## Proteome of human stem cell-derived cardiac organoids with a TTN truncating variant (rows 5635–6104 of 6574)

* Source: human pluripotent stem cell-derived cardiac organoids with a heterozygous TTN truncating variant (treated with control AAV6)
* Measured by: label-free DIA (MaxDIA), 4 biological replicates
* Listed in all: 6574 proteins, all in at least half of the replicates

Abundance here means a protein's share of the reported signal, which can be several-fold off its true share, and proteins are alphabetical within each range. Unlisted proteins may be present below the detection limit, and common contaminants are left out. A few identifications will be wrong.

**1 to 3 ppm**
gene_name,name
AATF,Protein AATF
ABL2,Tyrosine-protein kinase ABL2
ABRACL,Costars family protein ABRACL
ACP6,Lysophosphatidic acid phosphatase type 6
ADAM17,Disintegrin and metalloproteinase domain-containing protein 17
ADAM23,Disintegrin and metalloproteinase domain-containing protein 23
ADAMTS4,A disintegrin and metalloproteinase with thrombospondin motifs 4
AFG1L,AFG1-like ATPase
AGAP1,"Arf-GAP with GTPase, ANK repeat and PH domain-containing protein 1"
AGMAT,"Guanidino acid hydrolase, mitochondrial"
AIF1L,Allograft inflammatory factor 1-like
AIFM2,Ferroptosis suppressor protein 1
ALDH1A2,Retinal dehydrogenase 2
AMOT,Angiomotin
ANKRD13A,Ankyrin repeat domain-containing protein 13A
ANKRD13D,Ankyrin repeat domain-containing protein 13D
ANKRD46,Ankyrin repeat domain-containing protein 46
AP3M2,AP-3 complex subunit mu-2
AP4M1,AP-4 complex subunit mu-1
AP5M1,AP-5 complex subunit mu-1
APOD,Apolipoprotein D
ARHGEF10L,Rho guanine nucleotide exchange factor 10-like protein
ARL10,ADP-ribosylation factor-like protein 10
ARL6IP4,ADP-ribosylation factor-like protein 6-interacting protein 4
ARNT,Aryl hydrocarbon receptor nuclear translocator
ART5,Ecto-ADP-ribosyltransferase 5
ASAP3,"Arf-GAP with SH3 domain, ANK repeat and PH domain-containing protein 3"
ATF7IP,Activating transcription factor 7-interacting protein 1
ATG13,Autophagy-related protein 13
ATG2B,Autophagy-related protein 2 homolog B
ATXN3,Ataxin-3
AURKA,Aurora kinase A
B3GALNT1,"UDP-GalNAc:beta-1,3-N-acetylgalactosaminyltransferase 1"
BANP,Protein BANP
BBS7,BBSome complex member BBS7
BCR,Breakpoint cluster region protein
BIN3,Bridging integrator 3
BLOC1S3,Biogenesis of lysosome-related organelles complex 1 subunit 3
BLTP1,Bridge-like lipid transfer protein family member 1
BLTP3A,Bridge-like lipid transfer protein family member 3A
BMPER,BMP-binding endothelial regulator protein
BNIP3,BCL2/adenovirus E1B 19 kDa protein-interacting protein 3
BOD1L1,Biorientation of chromosomes in cell division protein 1-like 1
BPIFB1,BPI fold-containing family B member 1
BRAF,Serine/threonine-protein kinase B-raf
BST1,ADP-ribosyl cyclase/cyclic ADP-ribose hydrolase 2
BTBD1/BTBD2,BTB/POZ domain-containing protein 1
BUB1B,Mitotic checkpoint serine/threonine-protein kinase BUB1 beta
BUD13,BUD13 homolog
C1orf50,Uncharacterized protein C1orf50
C5orf24,UPF0461 protein C5orf24
C6orf89,Bombesin receptor-activated protein C6orf89
CA3,Carbonic anhydrase 3
CAAP1,Caspase activity and apoptosis inhibitor 1
CALCOCO2,Calcium-binding and coiled-coil domain-containing protein 2
CAMK1,Calcium/calmodulin-dependent protein kinase type 1
CAMSAP1,Calmodulin-regulated spectrin-associated protein 1
CARNMT1,Carnosine N-methyltransferase
CASKIN2,Caskin-2
CC2D1B,Coiled-coil and C2 domain-containing protein 1B
CCDC12,Coiled-coil domain-containing protein 12
CCDC186,Coiled-coil domain-containing protein 186
CCDC69,Coiled-coil domain-containing protein 69
CCDC92,Coiled-coil domain-containing protein 92
CCM2,Cerebral cavernous malformations 2 protein
CD200,OX-2 membrane glycoprotein
CD36,Platelet glycoprotein 4
CD55,Complement decay-accelerating factor
CDK17/CDK16,Cyclin-dependent kinase 17
CDK2AP1,Cyclin-dependent kinase 2-associated protein 1
CDKN1B,Cyclin-dependent kinase inhibitor 1B
CEND1,Cell cycle exit and neuronal differentiation protein 1
CEP41,Centrosomal protein of 41 kDa
CES2,Cocaine esterase
CFAP36,Cilia- and flagella-associated protein 36
CHD1,Chromodomain-helicase-DNA-binding protein 1
CHEK2,Serine/threonine-protein kinase Chk2
CHMP7,Charged multivesicular body protein 7
CHRAC1,Chromatin accessibility complex protein 1
CHSY3,Chondroitin sulfate synthase 3
CLCC1,Chloride channel CLIC-like protein 1
CLCN3,H(+)/Cl(-) exchange transporter 3
CLK1/CLK4,Dual specificity protein kinase CLK1
CMC4,Cx9C motif-containing protein 4
CMYA5,Cardiomyopathy-associated protein 5
CNNM3,Metal transporter CNNM3
CNTFR,Ciliary neurotrophic factor receptor subunit alpha
COLEC12,Collectin-12
CORO2B,Coronin-2B
CPLANE1,Ciliogenesis and planar polarity effector 1
CPNE1,Copine-1
CPNE2,Copine-2
CRIPT,Cysteine-rich PDZ-binding protein
CRISPLD1,Cysteine-rich secretory protein LCCL domain-containing 1
CROT,Peroxisomal carnitine O-octanoyltransferase
CRTC3,CREB-regulated transcription coactivator 3
CRYBG2,Beta/gamma crystallin domain-containing protein 2
CSNK1E,Casein kinase I isoform epsilon
CST3,Cystatin-C
CTNND2,Catenin delta-2
CTTNBP2,Cortactin-binding protein 2
CTU2,Cytoplasmic tRNA 2-thiolation protein 2
CUTC,Copper homeostasis protein cutC homolog
CXXC1,CXXC-type zinc finger protein 1
CYLD,Ubiquitin carboxyl-terminal hydrolase CYLD
CYP20A1,Cytochrome P450 20A1
DAB2,Disabled homolog 2
DAB2IP,Disabled homolog 2-interacting protein
DCUN1D3,DCN1-like protein 3
DDX10,Probable ATP-dependent RNA helicase DDX10
DENND6A,Protein DENND6A
DET1,DET1 homolog
DHX32,Putative pre-mRNA-splicing factor ATP-dependent RNA helicase DHX32
DNAJC1,DnaJ homolog subfamily C member 1
DNAJC17,DnaJ homolog subfamily C member 17
DNLZ,DNL-type zinc finger protein
DOCK11,Dedicator of cytokinesis protein 11
DOCK9,Dedicator of cytokinesis protein 9
DPH1,2-(3-amino-3-carboxypropyl)histidine synthase subunit 1
DPH2,2-(3-amino-3-carboxypropyl)histidine synthase subunit 2
DPY19L4,Probable C-mannosyltransferase DPY19L4
DPYD,Dihydropyrimidine dehydrogenase [NADP(+)]
DTX3L,E3 ubiquitin-protein ligase DTX3L
E2F4,Transcription factor E2F4
ECM1,Extracellular matrix protein 1
EDEM3,ER degradation-enhancing alpha-mannosidase-like protein 3
EFR3B,Protein EFR3 homolog B
EHMT2,Histone-lysine N-methyltransferase EHMT2
ELAPOR2,Endosome/lysosome-associated apoptosis and autophagy regulator family member 2
ELP6,Elongator complex protein 6
EMC4,ER membrane protein complex subunit 4
EML3,Echinoderm microtubule-associated protein-like 3
EMSY,BRCA2-interacting transcriptional repressor EMSY
EPCAM,Epithelial cell adhesion molecule
ERG28,Ergosterol biosynthetic protein 28 homolog
ETFRF1,Electron transfer flavoprotein regulatory factor 1
ETNK1,Ethanolamine kinase 1
EVI5,Ecotropic viral integration site 5 protein homolog
EXT2,Exostosin-2
EXTL2,Exostosin-like 2
EXTL3,Exostosin-like 3
EYA3,Protein phosphatase EYA3
FAM83G,Protein FAM83G
FAM89B,Leucine repeat adapter protein 25
FAM98C,Protein FAM98C
FASTKD5,"FAST kinase domain-containing protein 5, mitochondrial"
FBXO11,F-box only protein 11
FBXW9,F-box/WD repeat-containing protein 9
FGD1,"FYVE, RhoGEF and PH domain-containing protein 1"
FGF13,Fibroblast growth factor 13
FHIT,Bis(5'-adenosyl)-triphosphatase
FHOD1,FH1/FH2 domain-containing protein 1
FKRP,Ribitol 5-phosphate transferase FKRP
FLCN,Folliculin
FNDC3A,Fibronectin type-III domain-containing protein 3A
FOXO3,Forkhead box protein O3
FOXP4,Forkhead box protein P4
FTSJ1,tRNA (cytidine(32)/guanosine(34)-2'-O)-methyltransferase
GABBR1,Gamma-aminobutyric acid type B receptor subunit 1
GASK1B,Golgi-associated kinase 1B
GBA2,Non-lysosomal glucosylceramidase
GCFC2,Intron Large complex component GCFC2
GDAP2,Ganglioside-induced differentiation-associated protein 2
GDF6,Growth/differentiation factor 6
GET1,Guided entry of tail-anchored proteins factor 1
GFPT2,Glutamine--fructose-6-phosphate aminotransferase [isomerizing] 2
GGA3,ADP-ribosylation factor-binding protein GGA3
GINS2,DNA replication complex GINS protein PSF2
GKAP1,G kinase-anchoring protein 1
GLCE,D-glucuronyl C5-epimerase
GLT8D1,Glycosyltransferase 8 domain-containing protein 1
GLTP,Glycolipid transfer protein
GNA12,Guanine nucleotide-binding protein subunit alpha-12
GON7,EKC/KEOPS complex subunit GON7
GOSR1,Golgi SNAP receptor complex member 1
GPALPP1,GPALPP motifs-containing protein 1
GPATCH11,G patch domain-containing protein 11
GPD1,"Glycerol-3-phosphate dehydrogenase [NAD(+)], cytoplasmic"
GRAMD1B,Protein Aster-B
GRK5/GRK6,G protein-coupled receptor kinase 5
GSDMD,Gasdermin-D
GSTCD,Glutathione S-transferase C-terminal domain-containing protein
GTF2H1,General transcription factor IIH subunit 1
GTF3C6,General transcription factor 3C polypeptide 6
GTPBP8,GTP-binding protein 8
GUCY1A2,Guanylate cyclase soluble subunit alpha-2
GYG2,Glycogenin-2
HHIP,Hedgehog-interacting protein
HMBOX1,Homeobox-containing protein 1
HOOK2,Protein Hook homolog 2
HS1BP3,HCLS1-binding protein 3
HTATIP2,Protein HTATIP2
ICAM1,Intercellular adhesion molecule 1
IDS,Iduronate 2-sulfatase
IFRD2,Interferon-related developmental regulator 2
IFT74,Intraflagellar transport protein 74 homolog
IL36G,Interleukin-36 gamma
ING1,Inhibitor of growth protein 1
INPP4A,Inositol polyphosphate-4-phosphatase type I A
INTS11,Integrator complex subunit 11
IP6K1,Inositol hexakisphosphate kinase 1
ITFG1,T-cell immunomodulatory protein
ITPK1,Inositol-tetrakisphosphate 1-kinase
ITPR3,"Inositol 1,4,5-trisphosphate-gated calcium channel ITPR3"
KATNA1,Katanin p60 ATPase-containing subunit A1
KBTBD4,Kelch repeat and BTB domain-containing protein 4
KHNYN,Protein KHNYN
KIAA0319L,Dyslexia-associated protein KIAA0319-like protein
KIF1A,Kinesin-like protein KIF1A
KIF3A,Kinesin-like protein KIF3A
KIF4A/KIF4B,Chromosome-associated kinesin KIF4A
KIN,DNA/RNA-binding protein KIN17
KLHDC3,Kelch domain-containing protein 3
KLHDC4,Kelch domain-containing protein 4
KLHL25,Kelch-like protein 25
KLK6,Kallikrein-6
KNTC1,Kinetochore-associated protein 1
LDHD,"Probable D-lactate dehydrogenase, mitochondrial"
LEFTY2,Left-right determination factor 2
LETMD1,LETM1 domain-containing protein 1
LGR4,Leucine-rich repeat-containing G-protein coupled receptor 4
LIN9,Protein lin-9 homolog
LOXL3,Lysyl oxidase homolog 3
LPIN3,Phosphatidate phosphatase LPIN3
LRCH2,Leucine-rich repeat and calponin homology domain-containing protein 2
LRCH3,DISP complex protein LRCH3
LRIG1,Leucine-rich repeats and immunoglobulin-like domains protein 1
LSM14B,Protein LSM14 homolog B
LSR,Lipolysis-stimulated lipoprotein receptor
LYRM2,LYR motif-containing protein 2
LYSMD1,LysM and putative peptidoglycan-binding domain-containing protein 1
MAGI3,"Membrane-associated guanylate kinase, WW and PDZ domain-containing protein 3"
MAPK13,Mitogen-activated protein kinase 13
MAPK7,Mitogen-activated protein kinase 7
MARS2,"Methionine--tRNA ligase, mitochondrial"
MAST4/MAST2,Microtubule-associated serine/threonine-protein kinase 4
MAU2,MAU2 chromatid cohesion factor homolog
MAZ,Myc-associated zinc finger protein
MB21D2,Nucleotidyltransferase MB21D2
MBD2,Methyl-CpG-binding domain protein 2
ME3,"NADP-dependent malic enzyme, mitochondrial"
MED11,Mediator of RNA polymerase II transcription subunit 11
MED21,Mediator of RNA polymerase II transcription subunit 21
MED30,Mediator of RNA polymerase II transcription subunit 30
MED9,Mediator of RNA polymerase II transcription subunit 9
METTL17,"Ribosome assembly protein METTL17, mitochondrial"
METTL2A/METTL2B,tRNA N(3)-cytidine methyltransferase METTL2A
MICAL1,[F-actin]-monooxygenase MICAL1
MIGA2,Mitoguardin 2
MITF,Microphthalmia-associated transcription factor
MKI67,Proliferation marker protein Ki-67
MKLN1,Muskelin
MORC3,MORC family CW-type zinc finger protein 3
MOSPD2,Motile sperm domain-containing protein 2
MPHOSPH6,M-phase phosphoprotein 6
MPHOSPH8,M-phase phosphoprotein 8
MPP2,MAGUK p55 subfamily member 2
MRTFB,Myocardin-related transcription factor B
MSI1,RNA-binding protein Musashi homolog 1
MSMO1,Methylsterol monooxygenase 1
MSTO1,Protein misato homolog 1
MTCL2,Microtubule cross-linking factor 2
MTFP1,Mitochondrial fission process protein 1
MTMR14,"Phosphatidylinositol-3,5-bisphosphate 3-phosphatase MTMR14"
MYO5B,Unconventional myosin-Vb
NCOA1,Nuclear receptor coactivator 1
NCOR2,Nuclear receptor corepressor 2
NDST1,Bifunctional heparan sulfate N-deacetylase/N-sulfotransferase 1
NEPRO,Nucleolus and neural progenitor protein
NF2,Merlin
NFX1,Transcriptional repressor NF-X1
NFXL1,NF-X1-type zinc finger protein NFXL1
NHSL1,NHS-like protein 1
NLRC3,NLR family CARD domain-containing protein 3
NOB1,RNA-binding protein NOB1
NOTCH1,Neurogenic locus notch homolog protein 1
NOTCH3,Neurogenic locus notch homolog protein 3
NPPB,Natriuretic peptides B
NQO1,NAD(P)H dehydrogenase [quinone] 1
NSMCE1,Non-structural maintenance of chromosomes element 1 homolog
NTAQ1,Protein N-terminal glutamine amidohydrolase
NTHL1,Endonuclease III-like protein 1
NUDT14,Uridine diphosphate glucose pyrophosphatase NUDT14
NUDT6,Nucleoside diphosphate-linked moiety X motif 6
NUP42,Nucleoporin NUP42
ODF2,Outer dense fiber protein 2
OR4K3,Olfactory receptor 4K3
PARP4,Protein mono-ADP-ribosyltransferase PARP4
PARVB,Beta-parvin
PATZ1,"POZ-, AT hook-, and zinc finger-containing protein 1"
PDGFC,Platelet-derived growth factor C
PGK2,Phosphoglycerate kinase 2
PHF12,PHD finger protein 12
PIAS1,E3 SUMO-protein ligase PIAS1
PIGN,GPI ethanolamine phosphate transferase 1
PIKFYVE,1-phosphatidylinositol 3-phosphate 5-kinase
PIP4P1,"Type 1 phosphatidylinositol 4,5-bisphosphate 4-phosphatase"
PJA2/PJA1,E3 ubiquitin-protein ligase Praja-2
PKP4,Plakophilin-4
PLCB4,"1-phosphatidylinositol 4,5-bisphosphate phosphodiesterase beta-4"
PLEKHM2,Pleckstrin homology domain-containing family M member 2
PLK1,Serine/threonine-protein kinase PLK1
PMM1,Phosphomannomutase 1
PNISR,Arginine/serine-rich protein PNISR
PNKD,Probable thioesterase PNKD
POLR1F,DNA-directed RNA polymerase I subunit RPA43
POLR3GL,DNA-directed RNA polymerase III subunit RPC7-like
POLR3H,DNA-directed RNA polymerase III subunit RPC8
PPFIBP2,Liprin-beta-2
PPM1E,Protein phosphatase 1E
PPP2R1B,Serine/threonine-protein phosphatase 2A 65 kDa regulatory subunit A beta isoform
PPP3CC,Serine/threonine-protein phosphatase 2B catalytic subunit gamma isoform
PPP3R1,Calcineurin subunit B type 1
PRDM11,PR domain-containing protein 11
PRIM1,DNA primase small subunit
PRKD2,Serine/threonine-protein kinase D2
PRXL2B,Prostamide/prostaglandin F synthase
PTN,Pleiotrophin
PTPRE,Receptor-type tyrosine-protein phosphatase epsilon
QPCT,Glutaminyl-peptide cyclotransferase
QRICH1,Transcriptional regulator QRICH1
RAB22A,Ras-related protein Rab-22A
RAB30,Ras-related protein Rab-30
RAB4B,Ras-related protein Rab-4B
RABIF,Guanine nucleotide exchange factor MSS4
RAD9A,Cell cycle checkpoint control protein RAD9A
RAPGEF1,Rap guanine nucleotide exchange factor 1
RB1CC1,RB1-inducible coiled-coil protein 1
RBKS,Ribokinase
RBM34,RNA-binding protein 34
RBM38,RNA-binding protein 38
RCHY1,RING finger and CHY zinc finger domain-containing protein 1
RCOR2,REST corepressor 2
RFC1,Replication factor C subunit 1
RFT1,Man(5)GlcNAc(2)-PP-dolichol translocation protein RFT1
RFXANK,DNA-binding protein RFXANK
RGN,Regucalcin
RHBDD2,Rhomboid domain-containing protein 2
RHOBTB3,Rho-related BTB domain-containing protein 3
RHOQ,Rho-related GTP-binding protein RhoQ
RIN2,Ras and Rab interactor 2
RIOK1,Serine/threonine-protein kinase RIO1
RIPK1,Receptor-interacting serine/threonine-protein kinase 1
RIPOR1,Rho family-interacting cell polarization regulator 1
RNF170,E3 ubiquitin-protein ligase RNF170
RNF216,E3 ubiquitin-protein ligase RNF216
RNF39,RING finger protein 39
RNF41,E3 ubiquitin-protein ligase NRDP1
RNPC3,RNA-binding region-containing protein 3
RPP38,Ribonuclease P protein subunit p38
RTF2,Replication termination factor 2
S100A2,Protein S100-A2
SAMD1,Sterile alpha motif domain-containing protein 1
SAP130,Histone deacetylase complex subunit SAP130
SAP30,Histone deacetylase complex subunit SAP30
SDC3,Syndecan-3
SDHAF2,"Succinate dehydrogenase assembly factor 2, mitochondrial"
SDR9C7,Short-chain dehydrogenase/reductase family 9C member 7
SEMA3B,Semaphorin-3B
SEPTIN3,Neuronal-specific septin-3
SERPINB8,Serpin B8
SGCB,Beta-sarcoglycan
SGCE,Epsilon-sarcoglycan
SHPK,Sedoheptulokinase
SHTN1,Shootin-1
SIDT2,SID1 transmembrane family member 2
SIRT6,NAD-dependent protein deacylase sirtuin-6
SLC1A5,Neutral amino acid transporter B(0)
SLC26A2,Sulfate transporter
SLC27A2,Long-chain fatty acid transport protein 2
SLC27A4,Long-chain fatty acid transport protein 4
SLC30A1,Proton-coupled zinc antiporter SLC30A1
SLC4A3,Anion exchange protein 3
SLCO3A1,Solute carrier organic anion transporter family member 3A1
SLFN14,Protein SLFN14
SLFN5,Schlafen family member 5
SMC6,Structural maintenance of chromosomes protein 6
SMCR8,Guanine nucleotide exchange protein SMCR8
SMIM11,Small integral membrane protein 11
SMPDL3B,Acid sphingomyelinase-like phosphodiesterase 3b
SMUG1,Single-strand selective monofunctional uracil DNA glycosylase
SNX24,Sorting nexin-24
SNX7,Sorting nexin-7
SOS1,Son of sevenless homolog 1
SP4,Transcription factor Sp4
SPATS2,Spermatogenesis-associated serine-rich protein 2
SPG11,Spatacsin
SPRY4,Protein sprouty homolog 4
SRF,Serum response factor
ST3GAL6,"Type 2 lactosamine alpha-2,3-sialyltransferase"
STAT2,Signal transducer and activator of transcription 2
STC2,Stanniocalcin-2
SUCO,SUN domain-containing ossification factor
SYNRG,Synergin gamma
SYVN1,E3 ubiquitin-protein ligase synoviolin
TADA2B,Transcriptional adapter 2-beta
TAF5L,TAF5-like RNA polymerase II p300/CBP-associated factor-associated factor 65 kDa subunit 5L
TATDN3,Deoxyribonuclease TATDN3
TBC1D1,TBC1 domain family member 1
TBC1D8,TBC1 domain family member 8
TBCK,TBC domain-containing protein kinase-like protein
TFPI,Tissue factor pathway inhibitor
TFPI2,Tissue factor pathway inhibitor 2
TGFB1,Transforming growth factor beta-1 proprotein
THAP11,THAP domain-containing protein 11
THBS4,Thrombospondin-4
TIMP2,Metalloproteinase inhibitor 2
TLE4/TLE1/TLE2,Transducin-like enhancer protein 4
TLL1,Tolloid-like protein 1
TMEM160,Transmembrane protein 160
TMEM179B,Transmembrane protein 179B
TMEM259,Membralin
TMEM70,"Transmembrane protein 70, mitochondrial"
TMOD2,Tropomodulin-2
TMPPE,Transmembrane protein with metallophosphoesterase domain
TNFAIP2,Tumor necrosis factor alpha-induced protein 2
TNRC6B,Trinucleotide repeat-containing gene 6B protein
TOR4A,Torsin-4A
TOX4,TOX high mobility group box family member 4
TP53,Cellular tumor antigen p53
TPBG,Trophoblast glycoprotein
TPRG1L,Tumor protein p63-regulated gene 1-like protein
TRAPPC10,Trafficking protein particle complex subunit 10
TRAPPC2B/TRAPPC2,Trafficking protein particle complex subunit 2B
TRIM27,Zinc finger protein RFP
TRIM47,E3 ubiquitin-protein ligase TRIM47
TRIM9,E3 ubiquitin-protein ligase TRIM9
TRMT2A,tRNA (uracil-5-)-methyltransferase homolog A
TRMU,Mitochondrial tRNA-specific 2-thiouridylase 1
TRPT1,tRNA 2'-phosphotransferase 1
TRUB1,Pseudouridylate synthase TRUB1
TSEN2,tRNA-splicing endonuclease subunit Sen2
TSR2,Pre-rRNA-processing protein TSR2 homolog
TUBGCP4,Gamma-tubulin complex component 4
TYK2,Non-receptor tyrosine-protein kinase TYK2
UBAP1,Ubiquitin-associated protein 1
UHRF1,E3 ubiquitin-protein ligase UHRF1
UIMC1,BRCA1-A complex subunit RAP80
ULK3,Serine/threonine-protein kinase ULK3
UMAD1,UBAP1-MVB12-associated (UMA)-domain containing protein 1
UNC5B,Netrin receptor UNC5B
UPRT,Uracil phosphoribosyltransferase homolog
URB2,Unhealthy ribosome biogenesis protein 2 homolog
UTP25,U3 small nucleolar RNA-associated protein 25 homolog
UTP6,U3 small nucleolar RNA-associated protein 6 homolog
VAMP5,Vesicle-associated membrane protein 5
VEGFA,"Vascular endothelial growth factor A, long form"
VEZF1,Vascular endothelial zinc finger 1
VGLL4,Transcription cofactor vestigial-like protein 4
VPS13D,Intermembrane lipid transfer protein VPS13D
VSTM2L,V-set and transmembrane domain-containing protein 2-like protein
WASF3,Actin-binding protein WASF3
WBP4,WW domain-binding protein 4
WDR11,WD repeat-containing protein 11
WDR45,WD repeat domain phosphoinositide-interacting protein 4
WDR47,WD repeat-containing protein 47
WDR59,GATOR2 complex protein WDR59
WIZ,Protein Wiz
XIAP,E3 ubiquitin-protein ligase XIAP
YEATS4,YEATS domain-containing protein 4
ZBTB9,Zinc finger and BTB domain-containing protein 9
ZDHHC5,Palmitoyltransferase ZDHHC5
ZFP36L2,mRNA decay activator protein ZFP36L2
ZMAT3,Zinc finger matrin-type protein 3
ZNF384,Zinc finger protein 384
ZNF462,Zinc finger protein 462
ZNF618,Zinc finger protein 618
ZNHIT2,Zinc finger HIT domain-containing protein 2
ZNRF2,E3 ubiquitin-protein ligase ZNRF2
ZSCAN18,Zinc finger and SCAN domain-containing protein 18